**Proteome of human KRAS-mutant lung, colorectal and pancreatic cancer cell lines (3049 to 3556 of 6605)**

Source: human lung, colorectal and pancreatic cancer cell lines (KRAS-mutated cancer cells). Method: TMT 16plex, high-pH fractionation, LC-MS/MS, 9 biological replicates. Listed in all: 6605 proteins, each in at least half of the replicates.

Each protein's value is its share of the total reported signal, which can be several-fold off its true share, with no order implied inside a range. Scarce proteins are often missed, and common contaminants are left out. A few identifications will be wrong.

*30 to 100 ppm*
gene name	protein
AAMP	Angio-associated migratory cell protein
ABLIM1	Actin-binding LIM protein 1
ABRACL	Costars family protein ABRACL
ABRAXAS2	BRISC complex subunit Abraxas 2
ACADS	Short-chain specific acyl-CoA dehydrogenase, mitochondrial
ACOT13	Acyl-coenzyme A thioesterase 13
ACSS2	Acetyl-coenzyme A synthetase, cytoplasmic
ACTG1	Actin, cytoplasmic 2
ADPGK	ADP-dependent glucokinase
AFG2B	ATPase family gene 2 protein homolog B
AK6	Adenylate kinase isoenzyme 6
AKR1C3	Aldo-keto reductase family 1 member C3
AKT1S1	Proline-rich AKT1 substrate 1
ALDH5A1	Succinate-semialdehyde dehydrogenase, mitochondrial
ALKBH5	RNA demethylase ALKBH5
AMOTL2	Angiomotin-like protein 2
ANAPC5	Anaphase-promoting complex subunit 5
ANKMY2	Ankyrin repeat and MYND domain-containing protein 2
ANKRD54	Ankyrin repeat domain-containing protein 54
APTX	Aprataxin
ARHGAP12	Rho GTPase-activating protein 12
ARHGAP4	Rho GTPase-activating protein 4
ARHGEF10	Rho guanine nucleotide exchange factor 10
ARHGEF12	Rho guanine nucleotide exchange factor 12
ARL6IP4	ADP-ribosylation factor-like protein 6-interacting protein 4
ARL6IP5	PRA1 family protein 3
ARL8B	ADP-ribosylation factor-like protein 8B
ARPIN	Arpin
ARRB1	Beta-arrestin-1
ASDURF	ASNSD1 upstream open reading frame protein
ASPSCR1	Tether containing UBX domain for GLUT4
ATAD1	Outer mitochondrial transmembrane helix translocase
ATG13	Autophagy-related protein 13
ATPAF1	ATP synthase mitochondrial F1 complex assembly factor 1
ATR	Serine/threonine-protein kinase ATR
BABAM1	BRISC and BRCA1-A complex member 1
BACC1	BPTF-associated chromatin complex component 1
BARD1	BRCA1-associated RING domain protein 1
BAX	Apoptosis regulator BAX
BCAP29	B-cell receptor-associated protein 29
BCR	Breakpoint cluster region protein
BIRC5	Baculoviral IAP repeat-containing protein 5
BOLA2	BolA-like protein 2
BRD7	Bromodomain-containing protein 7
BTF3L4	Transcription factor BTF3 homolog 4
BUB1B	Mitotic checkpoint serine/threonine-protein kinase BUB1 beta
CACTIN	Splicing factor Cactin
CACUL1	CDK2-associated and cullin domain-containing protein 1
CAMK2G	Calcium/calmodulin-dependent protein kinase type II subunit gamma
CASC3	Protein CASC3
CASK	Peripheral plasma membrane protein CASK
CASP3	Caspase-3
CASP7	Caspase-7
CBFB	Core-binding factor subunit beta
CBL	E3 ubiquitin-protein ligase CBL
CC2D1A	Coiled-coil and C2 domain-containing protein 1A
CCDC43	Coiled-coil domain-containing protein 43
CCDC51	Mitochondrial potassium channel
CCNB1	G2/mitotic-specific cyclin-B1
CCS	Copper chaperone for superoxide dismutase
CD151	CD151 antigen
CD55	Complement decay-accelerating factor
CDC16	Cell division cycle protein 16 homolog
CDC23	Cell division cycle protein 23 homolog
CDCA2	Cell division cycle-associated protein 2
CDK5	Cyclin-dependent kinase 5
CEP250	Centrosome-associated protein CEP250
CFAP298	Cilia- and flagella-associated protein 298
CFDP1	Craniofacial development protein 1
CHAF1A	Chromatin assembly factor 1 subunit A
CHCHD6	MICOS complex subunit MIC25
CHD8	Chromodomain-helicase-DNA-binding protein 8
CHLSN	Protein cholesin
CHMP2A	Charged multivesicular body protein 2a
CIAO1	Probable cytosolic iron-sulfur protein assembly protein CIAO1
CIB1	Calcium and integrin-binding protein 1
CKAP2	Cytoskeleton-associated protein 2
CLCC1	Chloride channel CLIC-like protein 1
CNOT7	CCR4-NOT transcription complex subunit 7
COG1	Conserved oligomeric Golgi complex subunit 1
COG2	Conserved oligomeric Golgi complex subunit 2
COG5	Conserved oligomeric Golgi complex subunit 5
COG7	Conserved oligomeric Golgi complex subunit 7
COQ5	2-methoxy-6-polyprenyl-1,4-benzoquinol methylase, mitochondrial
CORO1A	Coronin-1A
COX6C	Cytochrome c oxidase subunit 6C
COX7C	Cytochrome c oxidase subunit 7C, mitochondrial
CTBP1	C-terminal-binding protein 1
CTNNA2	Catenin alpha-2
CTNNAL1	Alpha-catulin
CTNND1	Catenin delta-1
CTSH	Pro-cathepsin H
CTSL	Procathepsin L
CTSZ	Cathepsin Z
CTU2	Cytoplasmic tRNA 2-thiolation protein 2
CUEDC2	CUE domain-containing protein 2
CUSTOS	Protein CUSTOS
CWC15	Spliceosome-associated protein CWC15 homolog
CYB5R1	NADH-cytochrome b5 reductase 1
DCAF16	DDB1- and CUL4-associated factor 16
DCUN1D5	DCN1-like protein 5
DDB2	DNA damage-binding protein 2
DDI2	Protein DDI1 homolog 2
DDX19B	ATP-dependent RNA helicase DDX19B
DDX51	ATP-dependent RNA helicase DDX51
DDX55	ATP-dependent RNA helicase DDX55
DGCR8	Microprocessor complex subunit DGCR8
DHCR7	7-dehydrocholesterol reductase
DHRS7B	Dehydrogenase/reductase SDR family member 7B
DIAPH2	Protein diaphanous homolog 2
DNAJB12	DnaJ homolog subfamily B member 12
DNAJB4	DnaJ homolog subfamily B member 4
DNAJC1	DnaJ homolog subfamily C member 1
DNPH1	5-hydroxymethyl-dUMP N-hydrolase
DNTTIP1	Deoxynucleotidyltransferase terminal-interacting protein 1
DRAP1	Dr1-associated corepressor
DSCC1	Sister chromatid cohesion protein DCC1
EDEM3	ER degradation-enhancing alpha-mannosidase-like protein 3
ELMO2	Engulfment and cell motility protein 2
EMC4	ER membrane protein complex subunit 4
ENO3	Beta-enolase
ENSA	Alpha-endosulfine
EPN2	Epsin-2
EPS8L3	Epidermal growth factor receptor kinase substrate 8-like protein 3
ERGIC2	Endoplasmic reticulum-Golgi intermediate compartment protein 2
ERGIC3	Endoplasmic reticulum-Golgi intermediate compartment protein 3
ESRP1	Epithelial splicing regulatory protein 1
ETFDH	Electron transfer flavoprotein-ubiquinone oxidoreductase, mitochondrial
EXOSC6	Exosome complex component MTR3
F11R	Junctional adhesion molecule A
FAIM	Fas apoptotic inhibitory molecule 1
FAM162A	Protein FAM162A
FAM20B	Glycosaminoglycan xylosylkinase
FAR1	Fatty acyl-CoA reductase 1
FARP2	FERM, ARHGEF and pleckstrin domain-containing protein 2
FASTKD5	FAST kinase domain-containing protein 5, mitochondrial
FAT1	Protocadherin Fat 1
FBXO7	F-box only protein 7
FDX1	Adrenodoxin, mitochondrial
FGD4	FYVE, RhoGEF and PH domain-containing protein 4
FKBP15	FK506-binding protein 15
FKBP1A	Peptidyl-prolyl cis-trans isomerase FKBP1A
FLNA	Filamin-A
FOXRED1	FAD-dependent oxidoreductase domain-containing protein 1
FXR2	RNA-binding protein FXR2
GABPA	GA-binding protein alpha chain
GALM	Galactose mutarotase
GCC1	GRIP and coiled-coil domain-containing protein 1
GCLM	Glutamate--cysteine ligase regulatory subunit
GCSH	Glycine cleavage system H protein, mitochondrial
GDA	Guanine deaminase
GEMIN8	Gem-associated protein 8
GGA1	ADP-ribosylation factor-binding protein GGA1
GGCX	Vitamin K-dependent gamma-carboxylase
GGPS1	Geranylgeranyl pyrophosphate synthase
GINS3	DNA replication complex GINS protein PSF3
GLMN	Glomulin
GM2A	Ganglioside GM2 activator
GMPPA	Mannose-1-phosphate guanylyltransferase regulatory subunit alpha
GNA11	Guanine nucleotide-binding protein subunit alpha-11
GNPAT	Dihydroxyacetone phosphate acyltransferase
GOLGA5	Golgin subfamily A member 5
GOLT1B	Vesicle transport protein GOT1B
GPX1	Glutathione peroxidase 1
GPX8	Probable glutathione peroxidase 8
GRN	Progranulin
GSDMD	Gasdermin-D
GSE1	Genetic suppressor element 1
GSK3A	Glycogen synthase kinase-3 alpha
GTF3C5	General transcription factor 3C polypeptide 5
GTPBP8	GTP-binding protein 8
GUK1	Guanylate kinase
GXYLT1	Glucoside xylosyltransferase 1
H1-2	Histone H1.2
HACD2	Very-long-chain (3R)-3-hydroxyacyl-CoA dehydratase 2
HACL1	2-hydroxyacyl-CoA lyase 1
HAGH	Hydroxyacylglutathione hydrolase, mitochondrial
HAUS1	HAUS augmin-like complex subunit 1
HAUS3	HAUS augmin-like complex subunit 3
HDGFL3	Hepatoma-derived growth factor-related protein 3
HECTD3	E3 ubiquitin-protein ligase HECTD3
HIF1AN	Hypoxia-inducible factor 1-alpha inhibitor
HLA-C	HLA class I histocompatibility antigen, C alpha chain
HPCAL1	Hippocalcin-like protein 1
HPF1	Histone PARylation factor 1
HS2ST1	Heparan sulfate 2-O-sulfotransferase 1
HSPA12A	Heat shock 70 kDa protein 12A
HTT	Huntingtin
IDH3G	Isocitrate dehydrogenase [NAD] subunit gamma, mitochondrial
IFI35	Interferon-induced 35 kDa protein
INPP4B	Inositol polyphosphate 4-phosphatase type II
INTS11	Integrator complex subunit 11
IPO8	Importin-8
IRGQ	Immunity-related GTPase family Q protein
ISCU	Iron-sulfur cluster assembly enzyme ISCU
ISG20L2	Interferon-stimulated 20 kDa exonuclease-like 2
ITSN2	Intersectin-2
JPT1	Jupiter microtubule associated homolog 1
KANK2	KN motif and ankyrin repeat domain-containing protein 2
KATNA1	Katanin p60 ATPase-containing subunit A1
KEAP1	Kelch-like ECH-associated protein 1
KIAA1671	Uncharacterized protein KIAA1671
KNOP1	Lysine-rich nucleolar protein 1
KPNA1	Importin subunit alpha-5
LAMTOR2	Ragulator complex protein LAMTOR2
LANCL2	LanC-like protein 2
LEO1	RNA polymerase-associated protein LEO1
LHPP	Phospholysine phosphohistidine inorganic pyrophosphate phosphatase
LPCAT2	Lysophosphatidylcholine acyltransferase 2
LRRC1	Leucine-rich repeat-containing protein 1
LYN	Tyrosine-protein kinase Lyn
MAGT1	Dolichyl-diphosphooligosaccharide--protein glycosyltransferase subunit MAGT1
MAOA	Amine oxidase [flavin-containing] A
MAP7D3	MAP7 domain-containing protein 3
MARCHF5	E3 ubiquitin-protein ligase MARCHF5
MASTL	Serine/threonine-protein kinase greatwall
MAVS	Mitochondrial antiviral-signaling protein
MBD2	Methyl-CpG-binding domain protein 2
MCM3AP	Germinal-center associated nuclear protein
MECR	Enoyl-[acyl-carrier-protein] reductase, mitochondrial
MED16	Mediator of RNA polymerase II transcription subunit 16
MESD	LRP chaperone MESD
MFF	Mitochondrial fission factor
MFN2	Mitofusin-2
MGAT5	Alpha-1,6-mannosylglycoprotein 6-beta-N-acetylglucosaminyltransferase A
MIA2	Melanoma inhibitory activity protein 2
MICU1	Calcium uptake protein 1, mitochondrial
MID1	E3 ubiquitin-protein ligase Midline-1
MIEF1	Mitochondrial ribosome and complex I assembly factor AltMIEF1
MINDY3	Ubiquitin carboxyl-terminal hydrolase MINDY-3
MIOS	GATOR2 complex protein MIOS
MIS12	Protein MIS12 homolog
MIS18A	Protein Mis18-alpha
MKRN2	E3 ubiquitin-protein ligase makorin-2
MLLT1	Protein ENL
MMAB	Corrinoid adenosyltransferase MMAB
MNAT1	CDK-activating kinase assembly factor MAT1
MPC2	Mitochondrial pyruvate carrier 2
MRPL3	Large ribosomal subunit protein uL3m
MRPS10	Small ribosomal subunit protein uS10m
MRPS30	Large ribosomal subunit protein mL65
MRRF	Ribosome-recycling factor, mitochondrial
MSRA	Mitochondrial peptide methionine sulfoxide reductase
MTCH1	Mitochondrial carrier homolog 1
MTCH2	Mitochondrial carrier homolog 2
MTHFS	5-formyltetrahydrofolate cyclo-ligase
MTIF2	Translation initiation factor IF-2, mitochondrial
MTX2	Metaxin-2
MVK	Mevalonate kinase
MYCBP2	E3 ubiquitin-protein ligase MYCBP2
MYDGF	Myeloid-derived growth factor
MYH16	Putative uncharacterized protein MYH16
MYO5A	Unconventional myosin-Va
MZT1	Mitotic-spindle organizing protein 1
NAA20	N-alpha-acetyltransferase 20
NAV1	Neuron navigator 1
NCAPH2	Condensin-2 complex subunit H2
NDUFAF3	NADH dehydrogenase [ubiquinone] 1 alpha subcomplex assembly factor 3
NDUFB7	NADH dehydrogenase [ubiquinone] 1 beta subcomplex subunit 7
NDUFB9	NADH dehydrogenase [ubiquinone] 1 beta subcomplex subunit 9
NECAP2	Adaptin ear-binding coat-associated protein 2
NEDD1	Protein NEDD1
NEK7	Serine/threonine-protein kinase Nek7
NEXN	Nexilin
NFYC	Nuclear transcription factor Y subunit gamma
NGDN	Neuroguidin
NIBAN1	Protein Niban 1
NIP7	60S ribosome subunit biogenesis protein NIP7 homolog
NMI	N-myc-interactor
NOA1	Nitric oxide-associated protein 1
NOC4L	Nucleolar complex protein 4 homolog
NPC1	NPC intracellular cholesterol transporter 1
NR2F2	COUP transcription factor 2
NSD2	Histone-lysine N-methyltransferase NSD2
NSRP1	Nuclear speckle splicing regulatory protein 1
NTPCR	Cancer-related nucleoside-triphosphatase
NUB1	NEDD8 ultimate buster 1
NUBPL	Iron-sulfur cluster transfer protein NUBPL
NUDT9	ADP-ribose pyrophosphatase, mitochondrial
NUP35	Nucleoporin NUP35
NXN	Nucleoredoxin
OCIAD1	OCIA domain-containing protein 1
ODR4	Protein odr-4 homolog
ORC3	Origin recognition complex subunit 3
OSBPL9	Oxysterol-binding protein-related protein 9
PAIP2	Polyadenylate-binding protein-interacting protein 2
PAK1	Serine/threonine-protein kinase PAK 1
PAK4	Serine/threonine-protein kinase PAK 4
PALS1	Protein PALS1
PANK4	4'-phosphopantetheine phosphatase
PARD6B	Partitioning defective 6 homolog beta
PARP2	Poly [ADP-ribose] polymerase 2
PBXIP1	Pre-B-cell leukemia transcription factor-interacting protein 1
PDCL3	Phosducin-like protein 3
PDP1	[Pyruvate dehydrogenase [acetyl-transferring]]-phosphatase 1, mitochondrial
PDXP	Chronophin
PELO	Protein pelota homolog
PEX13	Peroxisomal membrane protein PEX13
PHKB	Phosphorylase b kinase regulatory subunit beta
PI4KB	Phosphatidylinositol 4-kinase beta
PIN1	Peptidyl-prolyl cis-trans isomerase NIMA-interacting 1
PINX1	PIN2/TERF1-interacting telomerase inhibitor 1
PITHD1	PITH domain-containing protein 1
PLEKHA5	Pleckstrin homology domain-containing family A member 5
PLIN2	Perilipin-2
PML	Protein PML
POLD3	DNA polymerase delta subunit 3
POLE	DNA polymerase epsilon catalytic subunit A
POLE4	DNA polymerase epsilon subunit 4
PPAN	Suppressor of SWI4 1 homolog
PPIL1	Peptidyl-prolyl cis-trans isomerase-like 1
PPM1B	Protein phosphatase 1B
PPP1R18	Phostensin
PPP1R8	Nuclear inhibitor of protein phosphatase 1
PPP1R9B	Neurabin-2
PPP2R5A	Serine/threonine-protein phosphatase 2A 56 kDa regulatory subunit alpha isoform
PPP4C	Serine/threonine-protein phosphatase 4 catalytic subunit
PPP6C	Serine/threonine-protein phosphatase 6 catalytic subunit
PPP6R1	Serine/threonine-protein phosphatase 6 regulatory subunit 1
PREPL	Prolyl endopeptidase-like
PRKAA1	5'-AMP-activated protein kinase catalytic subunit alpha-1
PRKACA	cAMP-dependent protein kinase catalytic subunit alpha
PRKAR1B	cAMP-dependent protein kinase type I-beta regulatory subunit
PRKCA	Protein kinase C alpha type
PRPF38B	Pre-mRNA-splicing factor 38B
PRPS2	Ribose-phosphate pyrophosphokinase 2
PSMB9	Proteasome subunit beta type-9
PTPMT1	Phosphatidylglycerophosphatase and protein-tyrosine phosphatase 1
PVR	Poliovirus receptor
PYCARD	Apoptosis-associated speck-like protein containing a CARD
QDPR	Dihydropteridine reductase
QNG1	Queuosine 5'-phosphate N-glycosylase/hydrolase
RAB27B	Ras-related protein Rab-27B
RAB31	Ras-related protein Rab-31
RAB43	Ras-related protein Rab-43
RAB5A	Ras-related protein Rab-5A
RABGAP1L	Rab GTPase-activating protein 1-like
RABGEF1	Rab5 GDP/GTP exchange factor
RABGGTA	Geranylgeranyl transferase type-2 subunit alpha
RAP2B	Ras-related protein Rap-2b
RBFOX2	RNA binding protein fox-1 homolog 2
RBM22	Pre-mRNA-splicing factor RBM22
RBM34	RNA-binding protein 34
RBM42	RNA-binding protein 42
RBM5	RNA-binding protein 5
RBM7	RNA-binding protein 7
RBM8A	RNA-binding protein 8A
RBMS2	RNA-binding motif, single-stranded-interacting protein 2
RDH10	Retinol dehydrogenase 10
REL	Proto-oncogene c-Rel
RETREG3	Reticulophagy regulator 3
RFX1	MHC class II regulatory factor RFX1
RHOG	Rho-related GTP-binding protein RhoG
RHOT2	Mitochondrial Rho GTPase 2
RICTOR	Rapamycin-insensitive companion of mTOR
RIMOC1	RAB7A-interacting MON1-CCZ1 complex subunit 1
RIOX1	Ribosomal oxygenase 1
RMND1	Required for meiotic nuclear division protein 1 homolog
RNASEH2A	Ribonuclease H2 subunit A
RNASEH2C	Ribonuclease H2 subunit C
RNF214	RING finger protein 214
RNPS1	RNA-binding protein with serine-rich domain 1
RPAP1	RNA polymerase II-associated protein 1
RPL37A	Large ribosomal subunit protein eL43
RPRD1A	Regulation of nuclear pre-mRNA domain-containing protein 1A
RPS28	Small ribosomal subunit protein eS28
RPS6KA4	Ribosomal protein S6 kinase alpha-4
RPTOR	Regulatory-associated protein of mTOR
RRAS	Ras-related protein R-Ras
RREB1	Ras-responsive element-binding protein 1
RRM2B	Ribonucleoside-diphosphate reductase subunit M2 B
RSBN1L	Lysine-specific demethylase RSBN1L
RSL24D1	Probable ribosome biogenesis protein RLP24
RSRC1	Serine/Arginine-related protein 53
RTKN	Rhotekin
S100A2	Protein S100-A2
SBF1	Myotubularin-related protein 5
SCAF1	Splicing factor, arginine/serine-rich 19
SCAMP3	Secretory carrier-associated membrane protein 3
SDC1	Syndecan-1
SDCBP	Syntenin-1
SEC24B	Protein transport protein Sec24B
SEC61A1	Protein transport protein Sec61 subunit alpha isoform 1
SELENOH	Selenoprotein H
SERPINB8	Serpin B8
SH3BGRL3	SH3 domain-binding glutamic acid-rich-like protein 3
SH3BP4	SH3 domain-binding protein 4
SIGMAR1	Sigma non-opioid intracellular receptor 1
SIN3B	
SIRT1	NAD-dependent protein deacetylase sirtuin-1
SLC25A6	ADP/ATP translocase 3
SLC27A4	Long-chain fatty acid transport protein 4
SLC33A1	Acetyl-coenzyme A transporter 1
SLC4A2	Anion exchange protein 2
SLC7A1	High affinity cationic amino acid transporter 1
SMAP	Small acidic protein
SMAP1	Stromal membrane-associated protein 1
SMARCAL1	SWI/SNF-related matrix-associated actin-dependent regulator of chromatin subfamily A-like protein 1
SNCA	Alpha-synuclein
SNRPA	U1 small nuclear ribonucleoprotein A
SNX14	Sorting nexin-14
SOAT1	Sterol O-acyltransferase 1
SOX9	Transcription factor SOX-9
SPC25	Kinetochore protein Spc25
SQLE	Squalene monooxygenase
SQSTM1	Sequestosome-1
SRSF7	Serine/arginine-rich splicing factor 7
SRXN1	Sulfiredoxin-1
SSH3	Protein phosphatase Slingshot homolog 3
STIM2	Stromal interaction molecule 2
STK25	Serine/threonine-protein kinase 25
STT3B	Dolichyl-diphosphooligosaccharide--protein glycosyltransferase subunit STT3B
SUMO2	Small ubiquitin-related modifier 2
SURF4	Surfeit locus protein 4
SUZ12	Polycomb protein SUZ12
SYNE1	Nesprin-1
SYNRG	Synergin gamma
TACC1	Transforming acidic coiled-coil-containing protein 1
TACO1	Translational activator of cytochrome c oxidase 1
TAOK1	Serine/threonine-protein kinase TAO1
TASOR	Protein TASOR
TAX1BP3	Tax1-binding protein 3
TBC1D13	TBC1 domain family member 13
TBCC	Tubulin-specific chaperone C
TBK1	Serine/threonine-protein kinase TBK1
TCAF1	TRPM8 channel-associated factor 1
TDP2	Tyrosyl-DNA phosphodiesterase 2
TDRKH	Tudor and KH domain-containing protein
TENT4B	Terminal nucleotidyltransferase 4B
TERF2	Telomeric repeat-binding factor 2
TEX30	Testis-expressed protein 30
TGOLN2	Trans-Golgi network integral membrane protein 2
TGS1	Trimethylguanosine synthase
THEM4	Acyl-coenzyme A thioesterase THEM4
TIMELESS	Protein timeless homolog
TIMM23	Mitochondrial import inner membrane translocase subunit Tim23
TLK2	Serine/threonine-protein kinase tousled-like 2
TM9SF1	Transmembrane 9 superfamily member 1
TM9SF2	Transmembrane 9 superfamily member 2
TMED5	Transmembrane emp24 domain-containing protein 5
TMEM106B	Transmembrane protein 106B
TMEM126A	Transmembrane protein 126A
TMEM209	Transmembrane protein 209
TMEM87A	Transmembrane protein 87A
TMTC3	Protein O-mannosyl-transferase TMTC3
TMX2	Thioredoxin-related transmembrane protein 2
TNFRSF10B	Tumor necrosis factor receptor superfamily member 10B
TNS4	Tensin-4
TOE1	Target of EGR1 protein 1
TOM1	Target of Myb1 membrane trafficking protein
TOM1L2	TOM1-like protein 2
TOMM7	Mitochondrial import receptor subunit TOM7 homolog
TOPBP1	DNA topoisomerase 2-binding protein 1
TOX4	TOX high mobility group box family member 4
TP53I3	Quinone oxidoreductase PIG3
TPD52L1	Tumor protein D53
TPP1	Tripeptidyl-peptidase 1
TRABD	TraB domain-containing protein
TRADD	Tumor necrosis factor receptor type 1-associated DEATH domain protein
TRAF4	TNF receptor-associated factor 4
TRAPPC3	Trafficking protein particle complex subunit 3
TRIM26	Tripartite motif-containing protein 26
TRIM33	E3 ubiquitin-protein ligase TRIM33
TRIM56	E3 ubiquitin-protein ligase TRIM56
TRIOBP	TRIO and F-actin-binding protein
TRIP4	Activating signal cointegrator 1
TRNT1	CCA tRNA nucleotidyltransferase 1, mitochondrial
TSEN34	tRNA-splicing endonuclease subunit Sen34
TSPO	Translocator protein
TXNL4B	Thioredoxin-like protein 4B
TYMS	Thymidylate synthase
UAP1L1	UDP-N-acetylhexosamine pyrophosphorylase-like protein 1
UBE2G1	Ubiquitin-conjugating enzyme E2 G1
UBE2V1	Ubiquitin-conjugating enzyme E2 variant 1
UBR7	Putative E3 ubiquitin-protein ligase UBR7
UBXN6	UBX domain-containing protein 6
UFM1	Ubiquitin-fold modifier 1
UPF3B	Regulator of nonsense transcripts 3B
UPP1	Uridine phosphorylase 1
USP13	Ubiquitin carboxyl-terminal hydrolase 13
USP4	Ubiquitin carboxyl-terminal hydrolase 4
VAMP8	Vesicle-associated membrane protein 8
VIPAS39	Spermatogenesis-defective protein 39 homolog
VKORC1L1	Vitamin K epoxide reductase complex subunit 1-like protein 1
VPS33A	Vacuolar protein sorting-associated protein 33A
VPS33B	Vacuolar protein sorting-associated protein 33B
VPS50	Syndetin
VPS53	Vacuolar protein sorting-associated protein 53 homolog
WASL	Actin nucleation-promoting factor WASL
WBP4	WW domain-binding protein 4
WDR6	tRNA (34-2'-O)-methyltransferase regulator WDR6
WNK1	Serine/threonine-protein kinase WNK1
WWP2	NEDD4-like E3 ubiquitin-protein ligase WWP2
XIAP	E3 ubiquitin-protein ligase XIAP
YBX3	Y-box-binding protein 3
YES1	Tyrosine-protein kinase Yes
YJU2	Splicing factor YJU2
YRDC	Threonylcarbamoyl-AMP synthase
YTHDF2	YTH domain-containing family protein 2
ZC3HC1	Zinc finger C3HC-type protein 1
ZMAT2	Zinc finger matrin-type protein 2
ZMYM4	Zinc finger MYM-type protein 4
ZNF148	Zinc finger protein 148
ZNF318	Zinc finger protein 318
ZNF384	Zinc finger protein 384
ZRANB2	Zinc finger Ran-binding domain-containing protein 2
ZWINT	Outer kinetochore KNL1 complex subunit ZWINT
ZYG11B	Protein zyg-11 homolog B